**Lats1, Serine/threonine-protein kinase LATS1 in Mus musculus**

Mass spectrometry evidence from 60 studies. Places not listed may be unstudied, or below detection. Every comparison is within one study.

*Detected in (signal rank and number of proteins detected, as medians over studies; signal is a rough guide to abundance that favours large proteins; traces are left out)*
  MIN6 cells  #1600 of 8300 (1 study)
  lung adenocarcinoma cells  #1900 of 5500 (1 study)
  pancreas  #2900 of 7900 (1 study)
  podocytes  #3300 of 7400 (1 study)
  Paneth cells  #2700 of 4600 (1 study)
  glomeruli  #4100 of 9700 (1 study)
  Paneth cells (Mus musculus with Salmonella enterica)  #2800 of 4600 (1 study)
  B16-F10 cells  #3600 of 7400 (1 study)
  cortical neurons  #4000 of 8600 (1 study)
  tenocytes  #3400 of 6200 (1 study)
  IMG microglial cells  #4000 of 8300 (1 study)
  NIH-3T3 cells  #3500 of 6200 (2 studies, 2600 to 4400)
  embryonic fibroblasts  #3700 of 6800 (10 studies, middle half 3300 to 5000)
  ML-1 cells  #3800 of 7000 (1 study)
  retina  #4000 of 7500 (2 studies, 3100 to 4800)
  MH22a cells  #3700 of 6300 (1 study)
  C2C12 cells  #4000 of 7200 (1 study)
  hippocampal neurons  #4200 of 8000 (1 study)
  mIMCD3 cells  #3800 of 5500 (1 study)
  CD8+ T cells  #4600 of 7700 (1 study)
  lung  #5100 of 9100 (2 studies, 4400 to 5800)
  subcutaneous adipose tissue  #5000 of 8700 (1 study)
  spinal cord macrophages  #4900 of 8400 (1 study)
  intestinal epithelial cells  #4700 of 7300 (1 study)
  hepatoma cells  #5300 of 8600 (1 study)
  visceral adipose tissue  #5400 of 8700 (1 study)
  lung fibroblasts  #4900 of 7100 (1 study)
  large intestine  #5000 of 7300 (1 study)
  somites  #5200 of 7500 (1 study)
  liver  #5800 of 8700 (4 studies, 2700 to 6600)
  kidney  #6600 of 11000 (1 study)
  primary neurons  #6200 of 9200 (1 study)
  brain  #6800 of 11000 (1 study)

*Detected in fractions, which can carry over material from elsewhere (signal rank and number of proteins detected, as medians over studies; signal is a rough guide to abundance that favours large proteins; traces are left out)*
  RAW264.7 cells, phagosomes  #500 of 2800 (1 study)

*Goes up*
  primary B cells from mouse lymph nodes | activated vs naive | quantified only in Activated control (n=3)
  CD19+ B cells sorted from lymph nodes of adult C57BL/6 mice | LPS and IL-4 (24 h) vs naive | 5.8-fold (n=3)
  splenic CD23+ B cells from mice, purified and stimulated in vitro | TLR9 ligand added vs none, in wild-type B cells stimulated with anti-IgM and anti-CD40 | 1.4-fold (n=4)
  splenic CD23+ B cells from mice, purified and stimulated in vitro | TLR9 ligand added vs none, in Rock1 knockout B cells stimulated with anti-IgM and anti-CD40 | 1.4-fold (n=4)
  primary CD4+ T cells from mice transduced with an empty vector | CD3/CD28 activation for 24 h vs non-stimulated, empty vector | 1.8-fold (n=4)
  primary CD4+ T cells from mice transduced with an empty vector | CD3/CD28 activation for 48 h vs non-stimulated, empty vector | 2.2-fold (n=4)
  CD8+ T cells from wild-type mice | CD3/CD28 stimulation for 48 h vs not stimulated, Foxk1 knockout | 2.6-fold (n=4)
  intestinal epithelial cells isolated from the colon of mice | wild-type Citrobacter rodentium infection vs uninfected | 1.6-fold (n=2)

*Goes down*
  splenic follicular B cells from mice, sorted and activated in culture with anti-IgM and IL-4 for 24 h | Myc knockout vs control | 2.3-fold (n=3)
  brain of C57BL/6J mice | 4 weeks vs 1 week of age | 2.2-fold (n=9)
  mouse embryonic fibroblasts and early iPSC colonies during reprogramming with Yamanaka factors | CYLD-deficient vs wild-type, day 3 of reprogramming | quantified only in WT day 3 (n=3)
  mouse embryonic fibroblasts and early iPSC colonies during reprogramming with Yamanaka factors | CYLD-deficient vs wild-type, day 4 of reprogramming | quantified only in WT day 4 (n=3)
  primary hepatocytes isolated from liver of adult male C57BL/6NTac mice and 2D-cultured vs liver of adult male C57BL/6NTac mice | 24 h 2D culture of primary hepatocytes vs whole liver | quantified only in Liver (n=8)
  phagosomes isolated from RAW264.7 mouse macrophages | IFN-γ activation vs resting | 1.8-fold (n=3)

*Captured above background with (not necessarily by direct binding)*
  streptavidin pull-downs of biotinylated proteins from mouse cortical neurons | PSD95 turboID vs cytosolic turboID | quantified only in PSD95 turboID (n=2)
  biotinylated proteins captured from hippocampal CA1 pyramidal neurons of mice | Homer1 intrabody-TurboID vs control TurboID | 3.8-fold (n=4)
  streptavidin pull-downs of biotinylated proteins from mouse im-PSC-C2 pancreatic fibroblasts | BirA*-LPP proximity labelling vs BirA* alone | quantified only in LPP bait (n=3)
  streptavidin pull-downs of biotinylated proteins from mouse im-PSC-C2 pancreatic fibroblasts | BirA*-TRIP6 proximity labelling vs BirA* alone | quantified only in TRIP6 bait (n=3)
  anti-FLAG pull-downs from conditionally immortalized mouse podocytes (hsMPs) expressing 3XFLAG-tagged protein | 3XFLAG-YAP pull-down vs 3XFLAG-Ruby pull-down | quantified only in YAP bait (n=5)

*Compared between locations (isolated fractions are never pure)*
  Mus musculus T-cell blasts | TIS vs parental cell lysate | quantified only in CD4 TIS (n=3)

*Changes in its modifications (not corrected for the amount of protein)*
  S1110 phosphorylation (Q8BYR2): mouse 3T3-L1 adipocytes differentiated in culture | dexamethasone vs untreated, both unstimulated | 9.5-fold lower (n=4)
  S204 phosphorylation (Q8BYR2): mouse 3T3-L1 adipocytes differentiated in culture | insulin (100 nM, 10 min) vs no insulin, in control cells | 1.7-fold lower (n=6)
  S204 phosphorylation (Q8BYR2): mouse 3T3-L1 adipocytes differentiated in culture | insulin (100 nM, 10 min) vs no insulin, in MPQ-treated cells | 1.5-fold lower (n=4)
  S204 phosphorylation (Q8BYR2): mouse 3T3-L1 adipocytes differentiated in culture | chronic insulin vs untreated, both insulin-stimulated | 1.7-fold higher (n=4)
  S463 phosphorylation (Q8BYR2): 3T3-L1 adipocytes differentiated in culture from fibroblasts | insulin stimulation vs no insulin, both untreated | 1.5-fold higher (n=4)
  S463 phosphorylation (Q8BYR2): mouse 3T3-L1 adipocytes differentiated in culture | insulin (100 nM, 10 min) vs no insulin, in control cells | 1.6-fold higher (n=6)
  S463 phosphorylation (Q8BYR2): mouse 3T3-L1 adipocytes differentiated in culture | insulin (100 nM, 10 min) vs no insulin, in TNF-treated cells | 1.9-fold higher (n=4)
  S463 phosphorylation (Q8BYR2): mouse 3T3-L1 adipocytes differentiated in culture | insulin (100 nM, 10 min) vs no insulin, in MPQ-treated cells | 1.5-fold higher (n=4)
  S463 phosphorylation (Q8BYR2): mouse 3T3-L1 adipocytes differentiated in culture | insulin (100 nM, 10 min) vs no insulin, in antimycin A-treated cells | 1.6-fold higher (n=4)
  S463 phosphorylation (Q8BYR2): mouse 3T3-L1 adipocytes differentiated in culture | chronic insulin vs untreated, both insulin-stimulated | 1.7-fold lower (n=4)
  S463 phosphorylation (Q8BYR2): mouse Ba/F3 pro-B cells expressing JAK2 | JAK2 V617F vs wild-type JAK2, both untreated | 1.9-fold higher (n=4)
  S463 phosphorylation (Q8BYR2): mouse Ba/F3 cells expressing FLT3-ITD with the insertion in the juxtamembrane domain | quizartinib (24 h) vs untreated | 2-fold lower (n=4)
  S463 phosphorylation (Q8BYR2): mouse NIH3T3 cell clones stably expressing human Erk1 | day 3 vs day 1 after plating, Erk1 R84H | 4.4-fold lower (n=3)
  S463 phosphorylation (Q8BYR2): mouse NIH3T3 cell clones stably expressing human Erk1 | BVD-523 vs no inhibitor, Erk1 R84S, day 3 | 3.1-fold lower (n=3)
  S612 phosphorylation (Q8BYR2): mouse Ba/F3 pro-B cells expressing JAK2 V617F | MEK inhibitor vs DMSO | quantified only in DMSO (n=4)
  T615 phosphorylation (Q8BYR2): mouse 3T3-L1 adipocytes differentiated in culture | dexamethasone vs untreated, both insulin-stimulated | 1.6-fold lower (n=4)
  Y283 phosphotyrosine (Q8BYR2): mouse NMuMG mammary epithelial cells stably expressing the indicated construct | Fgfr2 lacking exon 18 vs full-length Fgfr2 | 4.4-fold higher (n=3)